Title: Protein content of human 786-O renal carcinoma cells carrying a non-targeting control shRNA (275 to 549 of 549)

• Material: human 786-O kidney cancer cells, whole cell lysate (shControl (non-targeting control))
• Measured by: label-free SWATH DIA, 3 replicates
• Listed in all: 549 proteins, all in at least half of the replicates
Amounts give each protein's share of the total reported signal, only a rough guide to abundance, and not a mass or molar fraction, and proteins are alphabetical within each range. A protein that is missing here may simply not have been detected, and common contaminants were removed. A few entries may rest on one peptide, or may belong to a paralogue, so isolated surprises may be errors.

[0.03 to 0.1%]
Gene,Accession,Protein name
AARS1,P49588,"Alanine--tRNA ligase, cytoplasmic"
ACTR1A,P61163,Alpha-centractin
ACTR2,P61160,Actin-related protein 2
AGRN,O00468,Agrin
AHCYL1,O43865,S-adenosylhomocysteine hydrolase-like protein 1
ANXA3,P12429,Annexin A3
AP2B1,P63010,AP-2 complex subunit beta
ARPC2,O15144,Actin-related protein 2/3 complex subunit 2
ATAD3A,Q9NVI7,ATPase family AAA domain-containing protein 3A
BSG,P35613,Basigin
CACYBP,Q9HB71,Calcyclin-binding protein
CALR,P27797,Calreticulin
CBR1,P16152,Carbonyl reductase [NADPH] 1
CCN1,O00622,CCN family member 1
CD151,P48509,CD151 antigen
CDC42,P60953,Cell division control protein 42 homolog
CLIC4,Q9Y696,Chloride intracellular channel protein 4
CNDP2,Q96KP4,Cytosolic non-specific dipeptidase
COPA,P53621,Coatomer subunit alpha
COPZ1,P61923,Coatomer subunit zeta-1
CORO1C,Q9ULV4,Coronin-1C
COX4I1,P13073,"Cytochrome c oxidase subunit 4 isoform 1, mitochondrial"
CSE1L,P55060,Exportin-2
CTSZ,Q9UBR2,Cathepsin Z
CYB5R3,P00387,NADH-cytochrome b5 reductase 3
DDX1,Q92499,ATP-dependent RNA helicase DDX1
DDX17,Q92841,Probable ATP-dependent RNA helicase DDX17
DDX21,Q9NR30,Nucleolar RNA helicase 2
DDX39A,O00148,ATP-dependent RNA helicase DDX39A
DDX39B,Q13838,Spliceosome RNA helicase DDX39B
DECR1,Q16698,"2,4-dienoyl-CoA reductase [(3E)-enoyl-CoA-producing], mitochondrial"
DLD,P09622,"Dihydrolipoyl dehydrogenase, mitochondrial"
DNASE2,O00115,Deoxyribonuclease-2-alpha
DRG1,Q9Y295,Developmentally-regulated GTP-binding protein 1
EFTUD2,Q15029,116 kDa U5 small nuclear ribonucleoprotein component
EGFR,P00533,Epidermal growth factor receptor
EHD4,Q9H223,EH domain-containing protein 4
EIF2A,Q9BY44,Eukaryotic translation initiation factor 2A
EIF3A,Q14152,Eukaryotic translation initiation factor 3 subunit A
EIF3D,O15371,Eukaryotic translation initiation factor 3 subunit D
EIF5A,P63241,Eukaryotic translation initiation factor 5A-1
EPDR1,Q9UM22,Mammalian ependymin-related protein 1
EPHX1,P07099,Epoxide hydrolase 1
EPRS1,P07814,Bifunctional glutamate/proline--tRNA ligase
FLOT1,O75955,Flotillin-1
G6PD,P11413,Glucose-6-phosphate 1-dehydrogenase
GCN1,Q92616,Stalled ribosome sensor GCN1
GLRX3,O76003,Glutaredoxin-3
GNPDA1,P46926,Glucosamine-6-phosphate deaminase 1
GOT1,P17174,"Aspartate aminotransferase, cytoplasmic"
GRN,P28799,Progranulin
GSTK1,Q9Y2Q3,Glutathione S-transferase kappa 1
GUK1,Q16774,Guanylate kinase
HADHA,P40939,"Trifunctional enzyme subunit alpha, mitochondrial"
HARS1,P12081,"Histidine--tRNA ligase, cytoplasmic"
HK1,P19367,Hexokinase-1
HMGN2,P05204,Non-histone chromosomal protein HMG-17
HNRNPH1,P31943,Heterogeneous nuclear ribonucleoprotein H
HSPA4,P34932,Heat shock 70 kDa protein 4
IARS1,P41252,"Isoleucine--tRNA ligase, cytoplasmic"
ICAM1,P05362,Intercellular adhesion molecule 1
IDH2,P48735,"Isocitrate dehydrogenase [NADP], mitochondrial"
IGFBP7,Q16270,Insulin-like growth factor-binding protein 7
IMPDH2,P12268,Inosine-5'-monophosphate dehydrogenase 2
IPO5,O00410,Importin-5
ISG15,P05161,Ubiquitin-like protein ISG15
JPT2,Q9H910,Jupiter microtubule associated homolog 2
KPNA2,P52292,Importin subunit alpha-1
KPNA4,O00629,Importin subunit alpha-3
LAMC1,P11047,Laminin subunit gamma-1
LASP1,Q14847,LIM and SH3 domain protein 1
LDHA,P00338,L-lactate dehydrogenase A chain
LOXL2,Q9Y4K0,Lysyl oxidase homolog 2
MAPRE1,Q15691,Microtubule-associated protein RP/EB family member 1
MATR3,P43243,Matrin-3
MCM2,P49736,DNA replication licensing factor MCM2
MET,P08581,Hepatocyte growth factor receptor
MIF,P14174,Macrophage migration inhibitory factor
MTDH,Q86UE4,Protein LYRIC
MYL12A,P19105,Myosin regulatory light chain 12A
MYOF,Q9NZM1,Myoferlin
NCL,P19338,Nucleolin
OCIAD2,Q56VL3,OCIA domain-containing protein 2
PAICS,P22234,Bifunctional phosphoribosylaminoimidazole carboxylase/phosphoribosylaminoimidazole succinocarboxamide synthetase
PCBP1,Q15365,Poly(rC)-binding protein 1
POLDIP3,Q9BY77,Polymerase delta-interacting protein 3
PRPF8,Q6P2Q9,Pre-mRNA-processing-splicing factor 8
PSMA1,P25786,Proteasome subunit alpha type-1
PSMA5,P28066,Proteasome subunit alpha type-5
PSMB6,P28072,Proteasome subunit beta type-6
PSMC1,P62191,26S proteasome regulatory subunit 4
PSMC6,P62333,26S proteasome regulatory subunit 10B
PSMD11,O00231,26S proteasome non-ATPase regulatory subunit 11
PSMD2,Q13200,26S proteasome non-ATPase regulatory subunit 2
PTBP1,P26599,Polypyrimidine tract-binding protein 1
PYCR1,P32322,"Pyrroline-5-carboxylate reductase 1, mitochondrial"
QSOX1,O00391,Sulfhydryl oxidase 1
RAB14,P61106,Ras-related protein Rab-14
RAB7A,P51149,Ras-related protein Rab-7a
RALA,P11233,Ras-related protein Ral-A
RAP1B,P61224,Ras-related protein Rap-1b
RHOA,P61586,Transforming protein RhoA
RNASET2,O00584,Ribonuclease T2
RNH1,P13489,Ribonuclease inhibitor
RPL27A,P46776,Large ribosomal subunit protein uL15
RPL36,Q9Y3U8,Large ribosomal subunit protein eL36
RPL38,P63173,Large ribosomal subunit protein eL38
RPLP0,P05388,Large ribosomal subunit protein uL10
RPS11,P62280,Small ribosomal subunit protein uS17
RPS19,P39019,Small ribosomal subunit protein eS19
RPS21,P63220,Small ribosomal subunit protein eS21
RPS23,P62266,Small ribosomal subunit protein uS12
RPS26,P62854,Small ribosomal subunit protein eS26
RPS27,P42677,Small ribosomal subunit protein eS27
RPS28,P62857,Small ribosomal subunit protein eS28
RPS5,P46782,Small ribosomal subunit protein uS7
RPS7,P62081,Small ribosomal subunit protein eS7
RPS9,P46781,Small ribosomal subunit protein uS4
RRBP1,Q9P2E9,Ribosome-binding protein 1
RUVBL1,Q9Y265,RuvB-like 1
RUVBL2,Q9Y230,RuvB-like 2
RYR2,Q92736,Ryanodine receptor 2
SAR1A,Q9NR31,Small COPII coat GTPase SAR1A
SEPTIN11,Q9NVA2,Septin-11
SERPINB6,P35237,Serpin B6
SERPINH1,P50454,Serpin H1
SF1,Q15637,Splicing factor 1
SLC16A3,O15427,Monocarboxylate transporter 4
SLC25A13,Q9UJS0,"Electrogenic aspartate/glutamate antiporter SLC25A13, mitochondrial"
SLC3A2,P08195,Amino acid transporter heavy chain SLC3A2
SNRNP200,O75643,U5 small nuclear ribonucleoprotein 200 kDa helicase
SNRPD1,P62314,Small nuclear ribonucleoprotein Sm D1
SPTAN1,Q13813,"Spectrin alpha chain, non-erythrocytic 1"
SQSTM1,Q13501,Sequestosome-1
SSB,P05455,Lupus La protein
SSR4,P51571,Translocon-associated protein subunit delta
SUB1,P53999,Activated RNA polymerase II transcriptional coactivator p15
SUPT16H,Q9Y5B9,FACT complex subunit SPT16
SURF4,O15260,Surfeit locus protein 4
TARDBP,Q13148,TAR DNA-binding protein 43
TMPO,P42167,"Lamina-associated polypeptide 2, isoforms beta/gamma"
TNPO1,Q92973,Transportin-1
TOMM40,O96008,Mitochondrial import receptor subunit TOM40 homolog
TPD52L2,O43399,Tumor protein D54
TUBB2A,Q13885,Tubulin beta-2A chain
UQCRC1,P31930,"Cytochrome b-c1 complex subunit 1, mitochondrial"
USP14,P54578,Ubiquitin carboxyl-terminal hydrolase 14
YKT6,O15498,Synaptobrevin homolog YKT6
YWHAQ,P27348,14-3-3 protein theta

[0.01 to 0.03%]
Gene name,Accession,Description
AASDHPPT,Q9NRN7,L-aminoadipate-semialdehyde dehydrogenase-phosphopantetheinyl transferase
ACAT1,P24752,"Acetyl-CoA acetyltransferase, mitochondrial"
AIFM1,O95831,"Apoptosis-inducing factor 1, mitochondrial"
ARHGAP1,Q07960,Rho GTPase-activating protein 1
ARPC1B,O15143,Actin-related protein 2/3 complex subunit 1B
ASPH,Q12797,Aspartyl/asparaginyl beta-hydroxylase
ATP2A2,P16615,Sarcoplasmic/endoplasmic reticulum calcium ATPase 2
BCAP31,P51572,B-cell receptor-associated protein 31
BLVRA,P53004,Biliverdin reductase A
BZW1,Q7L1Q6,eIF5-mimic protein 2
CAV1,Q03135,Caveolin-1
CYC1,P08574,"Cytochrome c1, heme protein, mitochondrial"
DDX18,Q9NVP1,ATP-dependent RNA helicase DDX18
DNAJA2,O60884,DnaJ homolog subfamily A member 2
ECHS1,P30084,"Enoyl-CoA hydratase, mitochondrial"
ECI1,P42126,"Enoyl-CoA delta isomerase 1, mitochondrial"
EIF2S3,P41091,Eukaryotic translation initiation factor 2 subunit 3
EIF3E,P60228,Eukaryotic translation initiation factor 3 subunit E
EIF6,P56537,Eukaryotic translation initiation factor 6
ESYT1,Q9BSJ8,Extended synaptotagmin-1
FABP5,Q01469,Fatty acid-binding protein 5
FAHD1,Q6P587,"Oxaloacetate tautomerase FAHD1, mitochondrial"
FAM3C,Q92520,Protein FAM3C
FARSA,Q9Y285,Phenylalanine--tRNA ligase alpha subunit
FHL1,Q13642,Four and a half LIM domains protein 1
FKBP1A,P62942,Peptidyl-prolyl cis-trans isomerase FKBP1A
G3BP1,Q13283,Ras GTPase-activating protein-binding protein 1
GFUS,Q13630,GDP-L-fucose synthase
GLOD4,Q9HC38,Glyoxalase domain-containing protein 4
HNRNPA1,P09651,Heterogeneous nuclear ribonucleoprotein A1
HNRNPD,Q14103,Heterogeneous nuclear ribonucleoprotein D0
HNRNPH3,P31942,Heterogeneous nuclear ribonucleoprotein H3
HSD17B4,P51659,Peroxisomal multifunctional enzyme type 2
HSDL2,Q6YN16,Hydroxysteroid dehydrogenase-like protein 2
HYOU1,Q9Y4L1,Hypoxia up-regulated protein 1
ILF3,Q12906,Interleukin enhancer-binding factor 3
KHDRBS1,Q07666,"KH domain-containing, RNA-binding, signal transduction-associated protein 1"
KHSRP,Q92945,Far upstream element-binding protein 2
KRT19,P08727,"Keratin, type I cytoskeletal 19"
LAP3,P28838,Cytosol aminopeptidase
LARS1,Q9P2J5,"Leucine--tRNA ligase, cytoplasmic"
LGALS3BP,Q08380,Galectin-3-binding protein
LIMS1,P48059,LIM and senescent cell antigen-like-containing domain protein 1
LMNB2,Q03252,Lamin-B2
LPCAT1,Q8NF37,Lysophosphatidylcholine acyltransferase 1
MARCKSL1,P49006,MARCKS-related protein
MAT2A,P31153,S-adenosylmethionine synthase isoform type-2
MOB1A,Q9H8S9,MOB kinase activator 1A
MT1M,Q8N339,Metallothionein-1M
MYBBP1A,Q9BQG0,Myb-binding protein 1A
NAMPT,P43490,Nicotinamide phosphoribosyltransferase
NAP1L1,P55209,Nucleosome assembly protein 1-like 1
NIBAN2,Q96TA1,Protein Niban 2
NOB1,Q9ULX3,RNA-binding protein NOB1
NSUN2,Q08J23,RNA cytosine C(5)-methyltransferase NSUN2
PABPC4,Q13310,Polyadenylate-binding protein 4
PARP1,P09874,Poly [ADP-ribose] polymerase 1
PDCD6IP,Q8WUM4,Programmed cell death 6-interacting protein
PEBP1,P30086,Phosphatidylethanolamine-binding protein 1
PLOD3,O60568,Multifunctional procollagen lysine hydroxylase and glycosyltransferase LH3
PRMT1,Q99873,Protein arginine N-methyltransferase 1
PSAT1,Q9Y617,Phosphoserine aminotransferase
PSMB10,P40306,Proteasome subunit beta type-10
PSMB5,P28074,Proteasome subunit beta type-5
PSMC4,P43686,26S proteasome regulatory subunit 6B
RAB10,P61026,Ras-related protein Rab-10
RAB1B,Q9H0U4,Ras-related protein Rab-1B
RFPL2,O75678,Ret finger protein-like 2
RNPEP,Q9H4A4,Aminopeptidase B
RPL10A,P62906,Large ribosomal subunit protein uL1
RPL12,P30050,Large ribosomal subunit protein uL11
RPL19,P84098,Large ribosomal subunit protein eL19
RPL21,P46778,Large ribosomal subunit protein eL21
RPL23A,P62750,Large ribosomal subunit protein uL23
RPL36AL,Q969Q0,Ribosomal protein eL42-like
RPL9,P32969,Large ribosomal subunit protein uL6
RPS17,P08708,Small ribosomal subunit protein eS17
RPS4X,P62701,"Small ribosomal subunit protein eS4, X isoform"
RPSA,P08865,Small ribosomal subunit protein uS2
RRAD,P55042,GTP-binding protein RAD
RRM2,P31350,Ribonucleoside-diphosphate reductase subunit M2
SBDS,Q9Y3A5,Ribosome maturation protein SBDS
SCRN1,Q12765,Secernin-1
SDCBP,O00560,Syntenin-1
SEC31A,O94979,Protein transport protein Sec31A
SEPTIN2,Q15019,Septin-2
SERBP1,Q8NC51,SERPINE1 mRNA-binding protein 1
SLC7A5,Q01650,Large neutral amino acids transporter small subunit 1
SPARC,P09486,SPARC
STRAP,Q9Y3F4,Serine-threonine kinase receptor-associated protein
THBS1,P07996,Thrombospondin-1
TPM3,P06753,Tropomyosin alpha-3 chain
TRIP13,Q15645,Pachytene checkpoint protein 2 homolog
TUBA1C,Q9BQE3,Tubulin alpha-1C chain
TUBA4A,P68366,Tubulin alpha-4A chain
TUBB4B,P68371,Tubulin beta-4B chain
UCHL1,P09936,Ubiquitin carboxyl-terminal hydrolase isozyme L1
VDAC2,P45880,Non-selective voltage-gated ion channel VDAC2
WARS1,P23381,"Tryptophan--tRNA ligase, cytoplasmic"

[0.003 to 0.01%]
Gene name,Protein id,Protein
ACAT2,Q9BWD1,"Acetyl-CoA acetyltransferase, cytosolic"
APRT,P07741,Adenine phosphoribosyltransferase
ARF1,P84077,ADP-ribosylation factor 1
ARHGDIA,P52565,Rho GDP-dissociation inhibitor 1
ARL6IP5,O75915,PRA1 family protein 3
CAPNS1,P04632,Calpain small subunit 1
CAPZB,P47756,F-actin-capping protein subunit beta
CAVIN1,Q6NZI2,Caveolae-associated protein 1
CPSF6,Q16630,Cleavage and polyadenylation specificity factor subunit 6
CYB5B,O43169,Cytochrome b5 type B
EEF1D,P29692,Elongation factor 1-delta
HACD3,Q9P035,Very-long-chain (3R)-3-hydroxyacyl-CoA dehydratase 3
HPRT1,P00492,Hypoxanthine-guanine phosphoribosyltransferase
KIF26A,Q9ULI4,Kinesin-like protein KIF26A
MYO1C,O00159,Unconventional myosin-Ic
NPEPPS,P55786,Puromycin-sensitive aminopeptidase
NPM1,P06748,Nucleophosmin
NSDHL,Q15738,"Sterol-4-alpha-carboxylate 3-dehydrogenase, decarboxylating"
PIWIL1,Q96J94,Piwi-like protein 1
PSMC5,P62195,26S proteasome regulatory subunit 8
PSME3,P61289,Proteasome activator complex subunit 3
RSL1D1,O76021,Ribosomal L1 domain-containing protein 1
S100A10,P60903,Protein S100-A10
SEC22B,O75396,Vesicle-trafficking protein SEC22b
SNRPG,P62308,Small nuclear ribonucleoprotein G
TRIM25,Q14258,E3 ubiquitin/ISG15 ligase TRIM25
UGP2,Q16851,UTP--glucose-1-phosphate uridylyltransferase